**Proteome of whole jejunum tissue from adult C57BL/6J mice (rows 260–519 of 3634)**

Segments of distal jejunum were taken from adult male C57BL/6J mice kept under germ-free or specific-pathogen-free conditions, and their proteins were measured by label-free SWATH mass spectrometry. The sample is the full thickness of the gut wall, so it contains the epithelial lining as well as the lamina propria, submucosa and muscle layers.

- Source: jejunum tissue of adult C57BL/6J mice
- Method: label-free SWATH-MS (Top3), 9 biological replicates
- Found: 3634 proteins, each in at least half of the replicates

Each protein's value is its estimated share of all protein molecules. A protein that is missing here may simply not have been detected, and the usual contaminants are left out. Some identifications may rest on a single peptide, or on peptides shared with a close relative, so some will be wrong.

| Rank | Gene | Abundance (ppm) |
| --- | --- | --- |
| 260 | Enpep | 780 |
| 261 | Idh2 | 780 |
| 262 | Rpl24 | 770 |
| 263 | Rpl23 | 770 |
| 264 | Hint1 | 770 |
| 265 | Pdha1 | 770 |
| 266 | Eif4a1 | 770 |
| 267 | Hsp90aa1 | 770 |
| 268 | Atp5pf | 770 |
| 269 | Ube2n | 770 |
| 270 | Crip1 | 760 |
| 271 | Muc2 | 760 |
| 272 | Rpl15 | 760 |
| 273 | Uqcrb | 760 |
| 274 | Rpl35a | 750 |
| 275 | Sdhb | 750 |
| 276 | Idh1 | 750 |
| 277 | S100a6 | 740 |
| 278 | Gmds | 740 |
| 279 | Etfa | 740 |
| 280 | Uqcrq | 740 |
| 281 | Macroh2a1 | 740 |
| 282 | Bdh1 | 740 |
| 283 | Uqcrc2 | 740 |
| 284 | Canx | 730 |
| 285 | Itpr3 | 730 |
| 286 | Srsf1 | 720 |
| 287 | Cct3 | 720 |
| 288 | Gpd1 | 720 |
| 289 | Clca1 | 720 |
| 290 | Cct8 | 720 |
| 291 | Tpm3 | 710 |
| 292 | Suclg1 | 710 |
| 293 | Myh10 | 710 |
| 294 | Fh | 710 |
| 295 | Hadha | 710 |
| 296 | Ncor1 | 710 |
| 297 | Lgals1 | 710 |
| 298 | Cit | 710 |
| 299 | Pebp1 | 700 |
| 300 | Atic | 700 |
| 301 | Phb1 | 700 |
| 302 | Aoc1 | 690 |
| 303 | Eef1g | 690 |
| 304 | Gstp1 | 690 |
| 305 | Pdlim3 | 690 |
| 306 | Psma4 | 690 |
| 307 | Hnrnpab | 690 |
| 308 | Phb2 | 690 |
| 309 | Sdha | 680 |
| 310 | Rps13 | 680 |
| 311 | Tpp2 | 680 |
| 312 | Acsl5 | 680 |
| 313 | Cyb5a | 680 |
| 314 | Dcn | 680 |
| 315 | Rpl17 | 670 |
| 316 | Ogdh | 670 |
| 317 | Mttp | 670 |
| 318 | Nid1 | 670 |
| 319 | Ppa1 | 670 |
| 320 | Hnrnpf | 670 |
| 321 | Pa2g4 | 670 |
| 322 | Ndufs3 | 670 |
| 323 | Capzb | 670 |
| 324 | Efhd2 | 670 |
| 325 | Cotl1 | 660 |
| 326 | Actr3 | 660 |
| 327 | Decr1 | 660 |
| 328 | Rps5 | 660 |
| 329 | Ndufb4 | 660 |
| 330 | Man2a1 | 650 |
| 331 | Tgm2 | 650 |
| 332 | Psme2 | 650 |
| 333 | Dbi | 650 |
| 334 | Acat1 | 650 |
| 335 | Tf | 650 |
| 336 | Lpp | 640 |
| 337 | Rnh1 | 640 |
| 338 | Gsr | 640 |
| 339 | Nars1 | 630 |
| 340 | Rpl21 | 630 |
| 341 | Ilf3 | 630 |
| 342 | Ywhah | 630 |
| 343 | Sri | 630 |
| 344 | Cct6a | 630 |
| 345 | Krt7 | 620 |
| 346 | Fbp2 | 620 |
| 347 | Arpc3 | 620 |
| 348 | Hspb1 | 620 |
| 349 | H1-1 | 620 |
| 350 | S100a10 | 620 |
| 351 | Ddx5 | 620 |
| 352 | Chdh | 620 |
| 353 | Acadm | 620 |
| 354 | Gpi | 610 |
| 355 | Snd1 | 610 |
| 356 | Scp2 | 610 |
| 357 | Mocs3 | 610 |
| 358 | Rpl36 | 610 |
| 359 | Sfpq | 610 |
| 360 | Rrbp1 | 610 |
| 361 | Mtch2 | 600 |
| 362 | Srsf2 | 600 |
| 363 | Ptges3 | 600 |
| 364 | Ctnnb1 | 600 |
| 365 | Coro1c | 590 |
| 366 | Tubb4b | 590 |
| 367 | Psme1 | 590 |
| 368 | Echs1 | 590 |
| 369 | Sptan1 | 590 |
| 370 | Hsd17b4 | 580 |
| 371 | Psmb1 | 580 |
| 372 | Cct4 | 580 |
| 373 | Suox | 580 |
| 374 | Lap3 | 580 |
| 375 | Hmgb1 | 580 |
| 376 | Ctsb | 580 |
| 377 | Plec | 570 |
| 378 | Cmpk1 | 570 |
| 379 | Akr1a1 | 570 |
| 380 | Tspan8 | 570 |
| 381 | Tln1 | 570 |
| 382 | Hnrnpd | 560 |
| 383 | Plcb3 | 560 |
| 384 | Tuba4a | 560 |
| 385 | Stip1 | 560 |
| 386 | Me2 | 560 |
| 387 | Akr1c13 | 550 |
| 388 | Mtarc2 | 550 |
| 389 | Palld | 550 |
| 390 | Cct2 | 550 |
| 391 | Psma1 | 550 |
| 392 | Eef1a2 | 550 |
| 393 | Rpl19 | 550 |
| 394 | Dsp | 550 |
| 395 | Rpl32 | 540 |
| 396 | Vapa | 540 |
| 397 | Pdhb | 540 |
| 398 | Postn | 540 |
| 399 | Rpl3 | 540 |
| 400 | Pnp | 540 |
| 401 | Ywhaq | 540 |
| 402 | Capza2 | 530 |
| 403 | Scin | 530 |
| 404 | Srsf7 | 530 |
| 405 | Serpinh1 | 530 |
| 406 | Pcbp2 | 530 |
| 407 | Pfkl | 530 |
| 408 | Pklr | 530 |
| 409 | Mep1b | 530 |
| 410 | Sqor | 530 |
| 411 | Sucla2 | 530 |
| 412 | Sord | 530 |
| 413 | Bgn | 520 |
| 414 | Rpl35 | 520 |
| 415 | Aco1 | 520 |
| 416 | Ptbp1 | 520 |
| 417 | Syncrip | 520 |
| 418 | Psmd6 | 520 |
| 419 | Ugdh | 520 |
| 420 | Prdm16 | 520 |
| 421 | Cavin2 | 520 |
| 422 | Rps23 | 520 |
| 423 | Hnrnpl | 520 |
| 424 | Txndc17 | 520 |
| 425 | Ak3 | 520 |
| 426 | Pepd | 510 |
| 427 | Ppp1r12a | 510 |
| 428 | Arpc2 | 510 |
| 429 | Ndufv1 | 510 |
| 430 | Fhl1 | 510 |
| 431 | Ywhab | 510 |
| 432 | Aldh1a1 | 510 |
| 433 | Itgb1 | 510 |
| 434 | Lasp1 | 510 |
| 435 | Fasn | 510 |
| 436 | Myo1d | 510 |
| 437 | Xpnpep1 | 510 |
| 438 | Esd | 500 |
| 439 | Cox7a2 | 500 |
| 440 | Prdx3 | 500 |
| 441 | Dync1h1 | 500 |
| 442 | Gpx1 | 500 |
| 443 | Ctnna1 | 500 |
| 444 | Acads | 500 |
| 445 | Bsg | 500 |
| 446 | Ssr1 | 500 |
| 447 | Nans | 500 |
| 448 | Cyb5r3 | 500 |
| 449 | Synm | 500 |
| 450 | Cct7 | 500 |
| 451 | Eif2s1 | 490 |
| 452 | Dpep1 | 490 |
| 453 | Pycard | 490 |
| 454 | Prelp | 490 |
| 455 | Ehd2 | 490 |
| 456 | Aldh18a1 | 490 |
| 457 | Fkbp1a | 490 |
| 458 | Tnc | 490 |
| 459 | Cdh1 | 490 |
| 460 | Surf4 | 490 |
| 461 | Stt3a | 480 |
| 462 | Nono | 480 |
| 463 | Banf1 | 480 |
| 464 | Copb2 | 480 |
| 465 | Ogn | 480 |
| 466 | Mthfd1 | 480 |
| 467 | Cct5 | 480 |
| 468 | Rps11 | 480 |
| 469 | Tpt1 | 480 |
| 470 | Cyb5b | 480 |
| 471 | Flnb | 480 |
| 472 | Slmap | 480 |
| 473 | Smtn | 480 |
| 474 | Ddx21 | 480 |
| 475 | Set | 480 |
| 476 | Arpc5 | 480 |
| 477 | Vat1 | 470 |
| 478 | Psma6 | 470 |
| 479 | Ndufv2 | 470 |
| 480 | Txndc5 | 470 |
| 481 | Sptbn1 | 470 |
| 482 | Misp | 470 |
| 483 | Rpn2 | 470 |
| 484 | Hspa4 | 470 |
| 485 | Gna11 | 460 |
| 486 | Clta | 460 |
| 487 | Cycs | 460 |
| 488 | Atp5mg | 460 |
| 489 | Psma5 | 460 |
| 490 | Anxa13 | 460 |
| 491 | Atp2a2 | 460 |
| 492 | Rps24 | 460 |
| 493 | Rpl18a | 460 |
| 494 | Ctnnd1 | 460 |
| 495 | Lmnb2 | 460 |
| 496 | Fkbp4 | 460 |
| 497 | St13 | 460 |
| 498 | Snrpd3 | 450 |
| 499 | Khsrp | 450 |
| 500 | Lrrc47 | 450 |
| 501 | Ppp2r1a | 450 |
| 502 | Gfpt1 | 450 |
| 503 | Cttn | 450 |
| 504 | Mapk3 | 450 |
| 505 | Nme2 | 450 |
| 506 | Lta4h | 440 |
| 507 | Psmc4 | 440 |
| 508 | Iars1 | 440 |
| 509 | Hmgb2 | 440 |
| 510 | Mtatp8 | 440 |
| 511 | Glo1 | 440 |
| 512 | Anxa11 | 440 |
| 513 | Rab7a | 440 |
| 514 | Kpnb1 | 440 |
| 515 | Dpt | 440 |
| 516 | Lypla1 | 440 |
| 517 | Twf1 | 440 |
| 518 | Clic1 | 440 |
| 519 | Muc13 | 440 |